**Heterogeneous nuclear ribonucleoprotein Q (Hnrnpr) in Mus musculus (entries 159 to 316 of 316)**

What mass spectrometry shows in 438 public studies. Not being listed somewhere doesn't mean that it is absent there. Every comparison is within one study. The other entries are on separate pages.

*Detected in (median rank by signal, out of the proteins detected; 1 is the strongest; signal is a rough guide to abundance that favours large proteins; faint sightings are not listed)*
* full-grown oocytes | #1200 of 4200 (1 study)
* pelvis | #1500 of 6100 (1 study)
* bone marrow stromal cells | #550 of 800 (1 study)
* kidney | #1500 of 5900 (11 studies, middle half 860 to 1900)
* skin fibroblasts | #1500 of 5400 (1 study)
* gastruloids | #1400 of 5000 (1 study)
* gonadal adipose tissue | #1600 of 6400 (1 study)
* preosteoclasts | #1500 of 5600 (1 study)
* subcutaneous white adipose tissue | #1600 of 6100 (1 study)
* osteoclasts | #1200 of 3400 (1 study)
* Hoxb8-derived neutrophils | #1300 of 3900 (1 study)
* left ventricle | #1400 of 4900 (2 studies, 990 to 1900)
* immortalized bone marrow-derived macrophages | #1200 of 3200 (2 studies, 1100 to 1400)
* mast cells | #1700 of 6600 (1 study)
* abscess interface (Mus musculus with Staphylococcus aureus) | #1000 of 2200 (1 study)
* KPK cells | #1300 of 3700 (1 study)
* ileum (Mus musculus with Schistosoma mansoni) | #720 of 1100 (1 study)
* TtT/GF cells | #970 of 2000 (1 study)
* Hoxb8-derived macrophages | #1600 of 5100 (2 studies, 1400 to 1800)
* liver | #1600 of 5300 (39 studies, middle half 1400 to 2100)
* medial prefrontal cortex | #1100 of 2400 (1 study)
* right ventricle | #1600 of 5000 (2 studies, 960 to 2300)
* calvaria | #1600 of 4600 (1 study)
* lung tumor-derived cells | #980 of 1800 (1 study)
* heart | #1500 of 4300 (18 studies, middle half 1100 to 1700)
* pulmonary artery smooth muscle cells | #1100 of 2200 (1 study)
* colon | #1400 of 3300 (6 studies, 600 to 1700)
* aorta | #1600 of 4400 (3 studies, 990 to 2200)
* muscle | #1400 of 3500 (1 study)
* ML-1 cells | #2000 of 7000 (1 study)
* right atrium | #1800 of 5500 (1 study)
* reticulocytes | #1100 of 2000 (1 study)
* left atrium | #1800 of 5500 (1 study)
* gonadal white adipocytes | #2100 of 7600 (1 study)
* adipose tissue | #2100 of 6500 (1 study)
* induced regulatory T cells | #1600 of 3800 (1 study)
* aortic arch | #1100 of 1700 (1 study)
* RAW264.7 cells (Mus musculus with Streptococcus suis) | #1400 of 2800 (1 study)
* brown adipose tissue | #1500 of 3000 (4 studies, 710 to 2500)
* bone marrow-derived macrophages (Mus musculus with Mycobacterium avium) | #1300 of 2100 (1 study)
* lens fiber cells | #1300 of 2300 (1 study)
* tendon | #1300 of 2300 (1 study)
* Purkinje cells | #1500 of 2600 (1 study)
* skeletal muscle | #1800 of 3600 (5 studies, 1500 to 2200)
* reprogrammed hepatocytes | #1800 of 3800 (1 study)
* synovial fluid cells | #1700 of 3100 (1 study)
* quadriceps muscle | #1900 of 4200 (2 studies, 1100 to 2800)
* gastrocnemius muscle | #2100 of 4700 (2 studies, 2000 to 2200)
* soleus muscle | #2200 of 5000 (3 studies, 1700 to 2300)
* cerebrospinal fluid | #1500 of 2200 (1 study)
* Hepa 1-6 cells | #2200 of 4500 (1 study)
* spleen T cells | #2000 of 3300 (1 study)
* rectus femoris muscle | #1800 of 2700 (1 study)
* sperm | #2500 of 4700 (2 studies, 2000 to 3000)
* morula | #2200 of 3300 (1 study)

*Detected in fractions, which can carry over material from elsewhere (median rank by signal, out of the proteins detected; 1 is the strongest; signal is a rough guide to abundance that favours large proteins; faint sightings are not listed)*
* brain, nucleus | #27 of 3100 (1 study)
* brain, pericentric heterochromatin | #27 of 2800 (1 study)
* forebrain excitatory neurons, nucleus | #24 of 2100 (1 study)
* embryonic fibroblasts, chromatin gradient fraction 2 | #29 of 1900 (1 study)
* liver, nucleus | #55 of 2800 (1 study)
* embryonic fibroblasts, chromatin gradient fraction 4 | #48 of 1900 (1 study)
* liver, pericentric heterochromatin | #53 of 2100 (1 study)
* embryonic fibroblasts, chromatin gradient fraction 3 | #39 of 990 (1 study)
* early differentiated embryonic stem cells, chromatin | #140 of 4200 (1 study)
* iKras PDAC cells, RNA-bound proteins (OOPS interface) | #100 of 2200 (1 study)
* pluripotent stem cells, chromatin | #170 of 5600 (1 study)
* leptotene/zygotene spermatocytes, chromatin | #97 of 1700 (1 study)
* brain, RNA-bound proteins (XRNAX) | #67 of 670 (1 study)
* embryonic stem cells, nuclear extract | #160 of 3800 (1 study)
* pachytene/diplotene/diakinesis spermatocytes, chromatin | #120 of 2000 (1 study)
* neocortex, polysomes | #160 of 2000 (1 study)
* epiblast stem cells, chromatin | #260 of 4000 (1 study)
* neocortex, 80S ribosomes | #210 of 2200 (1 study)
* embryonic stem cells, chromatin | #260 of 3500 (5 studies, 240 to 540)
* mesothelial cells, membranes | #380 of 6000 (1 study)
* spinal cord, insoluble fraction | #320 of 3800 (1 study)
* C2C12 cells, nucleus | #510 of 5800 (1 study)
* testis, 80S ribosomes | #240 of 1300 (1 study)
* pancreas, soluble fraction | #430 of 4000 (1 study)
* induced regulatory T cells, cell surface | #340 of 2400 (1 study)
* cerebral cortex, synaptoneurosomes | #660 of 8600 (1 study)
* cortical neurons, membranes | #320 of 1900 (1 study)
* hepatic stellate cells, membranes | #460 of 3900 (1 study)
* embryonic stem cells, nucleus | #480 of 4200 (3 studies, 390 to 530)
* MH-S cells, extracellular vesicles | #600 of 4300 (1 study)
* brain microvessels, microvascular fragments | #880 of 9100 (1 study)
* cerebral cortex, cytosol | #1000 of 8200 (1 study)
* kidney, nuclear extract | #960 of 7200 (1 study)
* cortical neuron soma, soma | #920 of 5800 (1 study)
* brain, synaptoneurosomes | #810 of 4300 (1 study)
* lung, nuclear extract | #1100 of 7400 (1 study)
* frontal cortex, synaptosomes | #710 of 3100 (1 study)
* liver, nuclear extract | #1000 of 6500 (1 study)
* brown adipose tissue, mitochondria | #870 of 4300 (1 study)
* kidney, extracted fraction | #640 of 2300 (1 study)
* hippocampus, cytosol | #1200 of 7800 (1 study)
* bone marrow-derived dendritic cells, phagosomes | #680 of 2300 (1 study)
* gonadal white adipocytes, culture medium | #1200 of 6900 (1 study)
* cortical cultures, culture medium | #740 of 2500 (1 study)
* bone marrow neutrophils, neutrophil extracellular traps (Mus musculus with SFTS virus) | #1000 of 4200 (1 study)
* bone marrow neutrophils, neutrophil extracellular traps | #1100 of 4600 (1 study)
* small intestinal epithelial cells, membranes | #1400 of 6400 (1 study)
* heart left ventricle, soluble fraction | #1300 of 5500 (1 study)
* cerebral cortex, synaptosomes | #1700 of 8100 (1 study)
* mesothelial cells, cytosol | #1200 of 4200 (1 study)
* hippocampus, synaptosomes | #1700 of 8100 (1 study)
* striatum, synaptosomes | #1900 of 7800 (1 study)

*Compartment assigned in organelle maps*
* nucleus | liver, RAW264.7 cells

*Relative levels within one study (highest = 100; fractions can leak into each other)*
* brain 100, kidney 51, liver 47
* microglia 100, cultured microglia 36, BV-2 cells 27
* brain 100, kidney 53, liver 43
* small intestine 100, brain 81, spleen 70, large intestine 65, down to skeletal muscle 24

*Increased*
* secreted proteins in concentrated culture supernatant of mouse 9091 pancreatic cancer cells | trametinib plus nintedanib (3 days) vs untreated | 3.4x (n=3)
* secreted proteins in concentrated culture supernatant of mouse 9091 pancreatic cancer cells | trametinib plus nintedanib (7 days) vs untreated | 2.8x (n=3)
* mouse embryonic stem cell-derived gastruloids | 120 h vs 0 h | 1.7x (n=3)
* mouse embryonic stem cell-derived gastruloids | 96 h vs 0 h | 1.6x (n=3)
* kidney of adult mice | unilateral ureteral obstruction vs sham operation | 6.4x (n=5)
* matrix vesicles isolated from extracellular matrix of MC3T3-E1 mouse osteoblast cultures | day 21 vs day 7 of osteogenic differentiation | 1.3x (n=3)
* oocyte-like cells (mini-oocytes) induced in culture from mouse embryonic stem cells vs fully grown oocytes collected from ovaries of mice | 4F mini-oocytes (day 21) vs in vivo fully grown oocytes | 3.3x (n=3)
* oocyte-like cells (mini-oocytes) induced in culture from mouse embryonic stem cells vs fully grown oocytes collected from ovaries of mice | 8F mini-oocytes (day 21) vs in vivo fully grown oocytes | 2.7x (n=3)
* sorted blood reticulocytes of mice | Maea conditional knockout vs wild type | 1.4x (n=3)
* sorted blood reticulocytes of mice | Ube2h conditional knockout vs wild type | 1.8x (n=3)
* sorted blood reticulocytes of mice | Ypel5 conditional knockout vs wild type | 1.3x (n=3)
* sorted blood reticulocytes of mice | Ube2h conditional knockout (Vav1-Cre) vs wild type | 1.6x (n=3)
* sorted blood reticulocytes of mice | Maea conditional knockout (Vav1-Cre) vs wild type | 1.9x (n=2)

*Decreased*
* brain of C57BL/6J mice | 4 weeks vs 1 week of age | 1.7x (n=9)
* brown adipose tissue of mice | 12 weeks high-fat diet vs chow diet, in wild type | 1.4x (n=4)
* CD8+ T cells from wild-type mice | CD3/CD28 stimulation for 48 h vs not stimulated, Foxk1 knockout | 1.6x (n=4)
* kidney of C57BL/6J mice | 4 weeks vs 1 week of age | 2x (n=10)
* lung tissue of mice | bleomycin vs saline, in Vcan heterozygous mice | 1.9x (n=3)
* oocytes isolated from mouse ovaries | postnatal day 5 vs day 2 | 2.7x (n=6)
* oocytes isolated from mouse ovaries | postnatal day 15 vs day 10 | 3.4x (n=6)
* pancreatic islets of female mice | beta-cell Vps41 knockout vs floxed control | 1.5x (n=3)

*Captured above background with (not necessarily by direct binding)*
* brain tissue of wild-type and R6/2 Huntington's disease model mice, co-immunoprecipitation | anti-RBM5 rabbit antibody pull-down vs no-antibody control, wild type | 2.7x (n=4)
* RNA-bound peptides from brain cells of 12-week-old wild-type and R6/2 Huntington's disease model mice | UV cross-linked vs non-cross-linked, wild type | 130x (n=5)
* RNA-bound peptides from brain cells of 12-week-old wild-type and R6/2 Huntington's disease model mice | UV cross-linked vs non-cross-linked, R6/2 model | 62x (n=5)
* anti-KLF5 and control IgG immunoprecipitations from mouse E14 embryonic stem cells | KLF5 antibody pull-down vs IgG control | quantified only in ESC KLF5 (n=3)
* phagosome lumen proximity-labeling pull-downs from immortalized mouse bone marrow-derived macrophages | HRP-coated E. coli phagosome labeling vs unlabeled E. coli control | quantified only in HRP E. coli (n=3)
* pull-downs from nucleoplasmic fractions of livers of wild-type mice vs pull-downs from pooled nucleoplasmic and nucleolar fractions of livers of wild-type mice | BMAL1 pull-down vs IgG, nucleoplasmic fraction at ZT20 | 2.1x (n=4)
* GST pull-downs from nuclear extracts of livers of adult male C57BL/6N mice | GST-Zfp697 pull-down vs GST alone | 3.5x (n=3)
* RNA pull-downs from mouse MIN6 insulinoma cells | 5'tRF-Glu(CTC) mimic pull-down vs scrambled RNA pull-down | 3.6x (n=4)
* anti-hnRNP R immunoprecipitates from cultured mouse embryonic spinal motoneurons | hnRNP R antibody pull-down vs control IgG | quantified only in hnRNP R IP (n=3)
* anti-hnRNP R immunoprecipitates from cultured mouse embryonic spinal motoneurons, washed with Benzonase | hnRNP R antibody pull-down vs control IgG, with Benzonase | 180x (n=3)
* RNA pull-downs from nuclear extract of mouse NSC-34 cells | Malat1 fragment 11 pull-down vs control RNA pull-down | 2.3x (n=2)
* streptavidin pull-downs with biotinylated RNA oligonucleotides from lysate of mouse NSC-34 cells | Biotin-pd7SK pull-down vs scrambled Biotin-scr control | 4.8x (n=3)
* nucleic acid affinity pull-downs from lysates of mouse RAW 264.7 macrophages | poly(A:U) vs poly(U) | 5.7x (n=4)
* pull-downs with biotinylated peptides from sciatic nerve axoplasm of mice | R3 peptide pull-down vs A3 control peptide pull-down | quantified only in R3 peptide (n=3)
* anti-KLF5 and control IgG immunoprecipitations from mouse trophoblast stem cells | KLF5 antibody pull-down vs IgG control | 12x (n=3)

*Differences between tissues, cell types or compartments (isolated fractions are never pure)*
* Mus musculus | brain capillary fraction vs whole brain lysate | 1.7x lower (n=4)
* Mus musculus | isolated brain endothelial cells vs full brain tissue | 3.7x higher (n=4)
* Mus musculus | cerebellum vs frontal cortex | 1.6x higher (n=8)
* Mus musculus | kidney vs brain | 2x lower (n=2)
* Mus musculus | kidney vs brain | 1.9x lower (n=2)
* Mus musculus | liver vs brain | 2.1x lower (n=2)
* Mus musculus | liver vs brain | 2.3x lower (n=2)
* Mus musculus membranes | lung vs liver | 4.7x higher (n=3)
* Mus musculus | preCFU-E vs preMegE, both wild type | 1.5x lower (n=3)
* heart tissue of mice | right atrium vs right ventricle | 1.7x higher (n=3)